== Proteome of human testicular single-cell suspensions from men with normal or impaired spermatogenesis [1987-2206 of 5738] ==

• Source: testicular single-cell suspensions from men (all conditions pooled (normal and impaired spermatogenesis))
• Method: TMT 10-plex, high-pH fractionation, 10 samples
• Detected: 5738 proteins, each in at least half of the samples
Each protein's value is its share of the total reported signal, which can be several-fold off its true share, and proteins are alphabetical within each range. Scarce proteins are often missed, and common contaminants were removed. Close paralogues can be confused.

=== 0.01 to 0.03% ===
{"Gene": "ABCF3", "Protein": "ATP-binding cassette sub-family F member 3"}
{"Gene": "ABI1", "Protein": "Abl interactor 1"}
{"Gene": "ACAD8", "Protein": "Isobutyryl-CoA dehydrogenase, mitochondrial"}
{"Gene": "ACE2", "Protein": "Angiotensin-converting enzyme 2"}
{"Gene": "ACSF2", "Protein": "Medium-chain acyl-CoA ligase ACSF2, mitochondrial"}
{"Gene": "ACTR2", "Protein": "Actin-related protein 2"}
{"Gene": "ADIRF", "Protein": "Adipogenesis regulatory factor"}
{"Gene": "ADPRS", "Protein": "ADP-ribosylhydrolase ARH3"}
{"Gene": "AFG2A", "Protein": "ATPase family gene 2 protein homolog A"}
{"Gene": "AGK", "Protein": "Acylglycerol kinase, mitochondrial"}
{"Gene": "AGL", "Protein": "Glycogen debranching enzyme"}
{"Gene": "ALAD", "Protein": "Delta-aminolevulinic acid dehydratase"}
{"Gene": "ALDH18A1", "Protein": "Delta-1-pyrroline-5-carboxylate synthase"}
{"Gene": "AMPD2", "Protein": "AMP deaminase 2"}
{"Gene": "ANK1", "Protein": "Ankyrin-1"}
{"Gene": "ANLN", "Protein": "Anillin"}
{"Gene": "APRT", "Protein": "Adenine phosphoribosyltransferase"}
{"Gene": "ARFGAP2", "Protein": "ADP-ribosylation factor GTPase-activating protein 2"}
{"Gene": "ARMC1", "Protein": "Armadillo repeat-containing protein 1"}
{"Gene": "ARPC4", "Protein": "Actin-related protein 2/3 complex subunit 4"}
{"Gene": "ASCC3", "Protein": "Activating signal cointegrator 1 complex subunit 3"}
{"Gene": "ATE1", "Protein": "Arginyl-tRNA--protein transferase 1"}
{"Gene": "ATL1", "Protein": "Atlastin-1"}
{"Gene": "ATP1B3", "Protein": "Sodium/potassium-transporting ATPase subunit beta-3"}
{"Gene": "ATP6V1H", "Protein": "V-type proton ATPase subunit H"}
{"Gene": "C11orf54", "Protein": "Ester hydrolase C11orf54"}
{"Gene": "CAB39L", "Protein": "Calcium-binding protein 39-like"}
{"Gene": "CALCOCO1", "Protein": "Calcium-binding and coiled-coil domain-containing protein 1"}
{"Gene": "CC2D1A", "Protein": "Coiled-coil and C2 domain-containing protein 1A"}
{"Gene": "CCDC86", "Protein": "Coiled-coil domain-containing protein 86"}
{"Gene": "CDK12", "Protein": "Cyclin-dependent kinase 12"}
{"Gene": "CENPC", "Protein": "Centromere protein C"}
{"Gene": "CEP41", "Protein": "Centrosomal protein of 41 kDa"}
{"Gene": "CHID1", "Protein": "Chitinase domain-containing protein 1"}
{"Gene": "CLPTM1", "Protein": "Putative lipid scramblase CLPTM1"}
{"Gene": "CMBL", "Protein": "Carboxymethylenebutenolidase homolog"}
{"Gene": "CNOT3", "Protein": "CCR4-NOT transcription complex subunit 3"}
{"Gene": "CNRIP1", "Protein": "CB1 cannabinoid receptor-interacting protein 1"}
{"Gene": "CNTRL", "Protein": "Centriolin"}
{"Gene": "COG8", "Protein": "Conserved oligomeric Golgi complex subunit 8"}
{"Gene": "COLGALT1", "Protein": "Procollagen galactosyltransferase 1"}
{"Gene": "COPE", "Protein": "Coatomer subunit epsilon"}
{"Gene": "COPS8", "Protein": "COP9 signalosome complex subunit 8"}
{"Gene": "COX5A", "Protein": "Cytochrome c oxidase subunit 5A, mitochondrial"}
{"Gene": "CPNE1", "Protein": "Copine-1"}
{"Gene": "CPOX", "Protein": "Oxygen-dependent coproporphyrinogen-III oxidase, mitochondrial"}
{"Gene": "CPSF2", "Protein": "Cleavage and polyadenylation specificity factor subunit 2"}
{"Gene": "CPVL", "Protein": "Probable serine carboxypeptidase CPVL"}
{"Gene": "CRACD", "Protein": "Capping protein-inhibiting regulator of actin dynamics"}
{"Gene": "CRIP2", "Protein": "Cysteine-rich protein 2"}
{"Gene": "CT47A1", "Protein": "Cancer/testis antigen 47A"}
{"Gene": "CTBP2", "Protein": "C-terminal-binding protein 2"}
{"Gene": "CWC22", "Protein": "Pre-mRNA-splicing factor CWC22 homolog"}
{"Gene": "DAP3", "Protein": "Small ribosomal subunit protein mS29"}
{"Gene": "DDX25", "Protein": "ATP-dependent RNA helicase DDX25"}
{"Gene": "DHRS7", "Protein": "Dehydrogenase/reductase SDR family member 7"}
{"Gene": "DHX16", "Protein": "Pre-mRNA-splicing factor ATP-dependent RNA helicase DHX16"}
{"Gene": "DNAJA4", "Protein": "DnaJ homolog subfamily A member 4"}
{"Gene": "DNAJC9", "Protein": "DnaJ homolog subfamily C member 9"}
{"Gene": "DPM1", "Protein": "Dolichol-phosphate mannosyltransferase subunit 1"}
{"Gene": "DPP7", "Protein": "Dipeptidyl peptidase 2"}
{"Gene": "DTYMK", "Protein": "Thymidylate kinase"}
{"Gene": "DUSP3", "Protein": "Dual specificity protein phosphatase 3"}
{"Gene": "DYSF", "Protein": "Dysferlin"}
{"Gene": "ECI1", "Protein": "Enoyl-CoA delta isomerase 1, mitochondrial"}
{"Gene": "EIF4E", "Protein": "Eukaryotic translation initiation factor 4E"}
{"Gene": "EXOC2", "Protein": "Exocyst complex component 2"}
{"Gene": "EXOC5", "Protein": "Exocyst complex component 5"}
{"Gene": "EXOC8", "Protein": "Exocyst complex component 8"}
{"Gene": "FAAH", "Protein": "Fatty-acid amide hydrolase 1"}
{"Gene": "FAM114A1", "Protein": "Protein NOXP20"}
{"Gene": "FAM98B", "Protein": "Protein FAM98B"}
{"Gene": "FMR1", "Protein": "Fragile X messenger ribonucleoprotein 1"}
{"Gene": "GABARAPL2", "Protein": "Gamma-aminobutyric acid receptor-associated protein-like 2"}
{"Gene": "GALC", "Protein": "Galactocerebrosidase"}
{"Gene": "GATAD2A", "Protein": "Transcriptional repressor p66-alpha"}
{"Gene": "GATM", "Protein": "Glycine amidinotransferase, mitochondrial"}
{"Gene": "GET4", "Protein": "Golgi to ER traffic protein 4 homolog"}
{"Gene": "GK", "Protein": "Glycerol kinase"}
{"Gene": "GLB1", "Protein": "Beta-galactosidase"}
{"Gene": "GPD1L", "Protein": "Glycerol-3-phosphate dehydrogenase 1-like protein"}
{"Gene": "GSTK1", "Protein": "Glutathione S-transferase kappa 1"}
{"Gene": "GUSB", "Protein": "Beta-glucuronidase"}
{"Gene": "HDGFL1", "Protein": "Hepatoma-derived growth factor-like protein 1"}
{"Gene": "HERC4", "Protein": "Probable E3 ubiquitin-protein ligase HERC4"}
{"Gene": "HLA-A", "Protein": "HLA class I histocompatibility antigen, A alpha chain"}
{"Gene": "HMGN1", "Protein": "Non-histone chromosomal protein HMG-14"}
{"Gene": "HNMT", "Protein": "Histamine N-methyltransferase"}
{"Gene": "HOOK3", "Protein": "Protein Hook homolog 3"}
{"Gene": "HSBP1", "Protein": "Heat shock factor-binding protein 1"}
{"Gene": "IFT57", "Protein": "Intraflagellar transport protein 57 homolog"}
{"Gene": "ILVBL", "Protein": "2-hydroxyacyl-CoA lyase 2"}
{"Gene": "ISY1", "Protein": "Pre-mRNA-splicing factor ISY1 homolog"}
{"Gene": "KIAA2013", "Protein": "Uncharacterized protein KIAA2013"}
{"Gene": "KIF23", "Protein": "Kinesin-like protein KIF23"}
{"Gene": "KYAT3", "Protein": "Kynurenine--oxoglutarate transaminase 3"}
{"Gene": "L2HGDH", "Protein": "L-2-hydroxyglutarate dehydrogenase, mitochondrial"}
{"Gene": "LANCL2", "Protein": "LanC-like protein 2"}
{"Gene": "LARS2", "Protein": "Leucine--tRNA ligase, mitochondrial"}
{"Gene": "LCMT1", "Protein": "Leucine carboxyl methyltransferase 1"}
{"Gene": "LNPK", "Protein": "Endoplasmic reticulum junction formation protein lunapark"}
{"Gene": "LPCAT3", "Protein": "Lysophospholipid acyltransferase 5"}
{"Gene": "LRBA", "Protein": "Lipopolysaccharide-responsive and beige-like anchor protein"}
{"Gene": "LRRFIP2", "Protein": "Leucine-rich repeat flightless-interacting protein 2"}
{"Gene": "LSG1", "Protein": "Large subunit GTPase 1 homolog"}
{"Gene": "LSM4", "Protein": "U6 snRNA-associated Sm-like protein LSm4"}
{"Gene": "LSS", "Protein": "Lanosterol synthase"}
{"Gene": "MANF", "Protein": "Mesencephalic astrocyte-derived neurotrophic factor"}
{"Gene": "MBOAT7", "Protein": "Membrane-bound acylglycerophosphatidylinositol O-acyltransferase MBOAT7"}
{"Gene": "METAP2", "Protein": "Methionine aminopeptidase 2"}
{"Gene": "MGST3", "Protein": "Glutathione S-transferase 3, mitochondrial"}
{"Gene": "MLLT10", "Protein": "Protein AF-10"}
{"Gene": "MRPL46", "Protein": "Large ribosomal subunit protein mL46"}
{"Gene": "MRPS27", "Protein": "Small ribosomal subunit protein mS27"}
{"Gene": "MTARC2", "Protein": "Mitochondrial amidoxime reducing component 2"}
{"Gene": "MTX2", "Protein": "Metaxin-2"}
{"Gene": "MYDGF", "Protein": "Myeloid-derived growth factor"}
{"Gene": "MYO1B", "Protein": "Unconventional myosin-Ib"}
{"Gene": "MYO9A", "Protein": "Unconventional myosin-IXa"}
{"Gene": "NAGK", "Protein": "N-acetyl-D-glucosamine kinase"}
{"Gene": "NAT10", "Protein": "RNA cytidine acetyltransferase"}
{"Gene": "NAXE", "Protein": "NAD(P)H-hydrate epimerase"}
{"Gene": "NCAPH", "Protein": "Condensin complex subunit 2"}
{"Gene": "NDRG2", "Protein": "Protein NDRG2"}
{"Gene": "NDUFA4", "Protein": "Cytochrome c oxidase subunit NDUFA4"}
{"Gene": "NDUFAF2", "Protein": "NADH dehydrogenase [ubiquinone] 1 alpha subcomplex assembly factor 2"}
{"Gene": "NELFA", "Protein": "Negative elongation factor A"}
{"Gene": "NELFCD", "Protein": "Negative elongation factor C/D"}
{"Gene": "NELFE", "Protein": "Negative elongation factor E"}
{"Gene": "NHERF1", "Protein": "Na(+)/H(+) exchange regulatory cofactor NHE-RF1"}
{"Gene": "NIF3L1", "Protein": "NIF3-like protein 1"}
{"Gene": "NIPSNAP1", "Protein": "Protein NipSnap homolog 1"}
{"Gene": "NIT1", "Protein": "Deaminated glutathione amidase"}
{"Gene": "NME2/NME2P1", "Protein": "Nucleoside diphosphate kinase B"}
{"Gene": "NME8", "Protein": "Thioredoxin domain-containing protein 3"}
{"Gene": "NPEPL1", "Protein": "Probable aminopeptidase NPEPL1"}
{"Gene": "NUP35", "Protein": "Nucleoporin NUP35"}
{"Gene": "OARD1", "Protein": "ADP-ribose glycohydrolase OARD1"}
{"Gene": "OSBP2", "Protein": "Oxysterol-binding protein 2"}
{"Gene": "PCID2", "Protein": "PCI domain-containing protein 2"}
{"Gene": "PCYT2", "Protein": "Ethanolamine-phosphate cytidylyltransferase"}
{"Gene": "PDCD6", "Protein": "Programmed cell death protein 6"}
{"Gene": "PDPK1/PDPK2P", "Protein": "3-phosphoinositide-dependent protein kinase 1"}
{"Gene": "PFDN5", "Protein": "Prefoldin subunit 5"}
{"Gene": "PI4KA", "Protein": "Phosphatidylinositol 4-kinase alpha"}
{"Gene": "PITHD1", "Protein": "PITH domain-containing protein 1"}
{"Gene": "PLCG1", "Protein": "1-phosphatidylinositol 4,5-bisphosphate phosphodiesterase gamma-1"}
{"Gene": "PMM2", "Protein": "Phosphomannomutase 2"}
{"Gene": "PNMA1", "Protein": "Paraneoplastic antigen Ma1"}
{"Gene": "POLD1", "Protein": "DNA polymerase delta catalytic subunit"}
{"Gene": "POLE3", "Protein": "DNA polymerase epsilon subunit 3"}
{"Gene": "PPHLN1", "Protein": "Periphilin-1"}
{"Gene": "PPIG", "Protein": "Peptidyl-prolyl cis-trans isomerase G"}
{"Gene": "PPP1R10", "Protein": "Serine/threonine-protein phosphatase 1 regulatory subunit 10"}
{"Gene": "PPP1R9B", "Protein": "Neurabin-2"}
{"Gene": "PPP4R1", "Protein": "Serine/threonine-protein phosphatase 4 regulatory subunit 1"}
{"Gene": "PPWD1", "Protein": "Peptidylprolyl isomerase domain and WD repeat-containing protein 1"}
{"Gene": "PRKG1", "Protein": "cGMP-dependent protein kinase 1"}
{"Gene": "PRPF18", "Protein": "Pre-mRNA-splicing factor 18"}
{"Gene": "PSMD9", "Protein": "26S proteasome non-ATPase regulatory subunit 9"}
{"Gene": "RAB11FIP5", "Protein": "Rab11 family-interacting protein 5"}
{"Gene": "RAB8A", "Protein": "Ras-related protein Rab-8A"}
{"Gene": "RABGGTA", "Protein": "Geranylgeranyl transferase type-2 subunit alpha"}
{"Gene": "RAC1", "Protein": "Ras-related C3 botulinum toxin substrate 1"}
{"Gene": "RACGAP1", "Protein": "Rac GTPase-activating protein 1"}
{"Gene": "RBM15", "Protein": "RNA-binding protein 15"}
{"Gene": "REEP6", "Protein": "Receptor expression-enhancing protein 6"}
{"Gene": "RFC4", "Protein": "Replication factor C subunit 4"}
{"Gene": "RFX2", "Protein": "DNA-binding protein RFX2"}
{"Gene": "RNF123", "Protein": "E3 ubiquitin-protein ligase RNF123"}
{"Gene": "RPA3", "Protein": "Replication protein A 14 kDa subunit"}
{"Gene": "RPL23", "Protein": "Large ribosomal subunit protein uL14"}
{"Gene": "RPL30", "Protein": "Large ribosomal subunit protein eL30"}
{"Gene": "RPL35A", "Protein": "Large ribosomal subunit protein eL33"}
{"Gene": "RPL8", "Protein": "Large ribosomal subunit protein uL2"}
{"Gene": "RPL9", "Protein": "Large ribosomal subunit protein uL6"}
{"Gene": "RPRD1B", "Protein": "Regulation of nuclear pre-mRNA domain-containing protein 1B"}
{"Gene": "RPS14", "Protein": "Small ribosomal subunit protein uS11"}
{"Gene": "RPS17", "Protein": "Small ribosomal subunit protein eS17"}
{"Gene": "RPS7", "Protein": "Small ribosomal subunit protein eS7"}
{"Gene": "S100A13", "Protein": "Protein S100-A13"}
{"Gene": "SAR1B", "Protein": "Small COPII coat GTPase SAR1B"}
{"Gene": "SARS2", "Protein": "Serine--tRNA ligase, mitochondrial"}
{"Gene": "SELENOH", "Protein": "Selenoprotein H"}
{"Gene": "SEPHS1", "Protein": "Selenide, water dikinase 1"}
{"Gene": "SH3GL1/SH3GL2", "Protein": "Endophilin-A2"}
{"Gene": "SLC25A11", "Protein": "Mitochondrial 2-oxoglutarate/malate carrier protein"}
{"Gene": "SLC27A6", "Protein": "Long-chain fatty acid transport protein 6"}
{"Gene": "SMAP", "Protein": "Small acidic protein"}
{"Gene": "SMC5", "Protein": "Structural maintenance of chromosomes protein 5"}
{"Gene": "SMOC1", "Protein": "SPARC-related modular calcium-binding protein 1"}
{"Gene": "SNRPC", "Protein": "U1 small nuclear ribonucleoprotein C"}
{"Gene": "SNX4", "Protein": "Sorting nexin-4"}
{"Gene": "SOX30", "Protein": "Transcription factor SOX-30"}
{"Gene": "SPATA33", "Protein": "Spermatogenesis-associated protein 33"}
{"Gene": "SPCS1", "Protein": "Signal peptidase complex subunit 1"}
{"Gene": "SPECC1", "Protein": "Cytospin-B"}
{"Gene": "SPR", "Protein": "Sepiapterin reductase"}
{"Gene": "SSNA1", "Protein": "Microtubule nucleation factor SSNA1"}
{"Gene": "SUMO1", "Protein": "Small ubiquitin-related modifier 1"}
{"Gene": "SYNJ1", "Protein": "Synaptojanin-1"}
{"Gene": "TEX55", "Protein": "Testis-specific expressed protein 55"}
{"Gene": "TGFB1I1", "Protein": "Transforming growth factor beta-1-induced transcript 1 protein"}
{"Gene": "TIMM13", "Protein": "Mitochondrial import inner membrane translocase subunit Tim13"}
{"Gene": "TIMM8A", "Protein": "Mitochondrial import inner membrane translocase subunit Tim8 A"}
{"Gene": "TMEM214", "Protein": "Transmembrane protein 214"}
{"Gene": "TMX3", "Protein": "Protein disulfide-isomerase TMX3"}
{"Gene": "TPSAB1/TPSB2/TPSD1", "Protein": "Tryptase alpha/beta-1"}
{"Gene": "TPX2", "Protein": "Targeting protein for Xklp2"}
{"Gene": "TRA2B", "Protein": "Transformer-2 protein homolog beta"}
{"Gene": "TTC5", "Protein": "Tetratricopeptide repeat protein 5"}
{"Gene": "UBXN7", "Protein": "UBX domain-containing protein 7"}
{"Gene": "USE1", "Protein": "Vesicle transport protein USE1"}
{"Gene": "USP10", "Protein": "Ubiquitin carboxyl-terminal hydrolase 10"}
{"Gene": "VPS13D", "Protein": "Intermembrane lipid transfer protein VPS13D"}
{"Gene": "VPS37A", "Protein": "Vacuolar protein sorting-associated protein 37A"}
{"Gene": "WASHC2A/WASHC2C", "Protein": "WASH complex subunit 2A"}
{"Gene": "WDR5", "Protein": "WD repeat-containing protein 5"}
{"Gene": "WTAP", "Protein": "Pre-mRNA-splicing regulator WTAP"}
{"Gene": "ZYX", "Protein": "Zyxin"}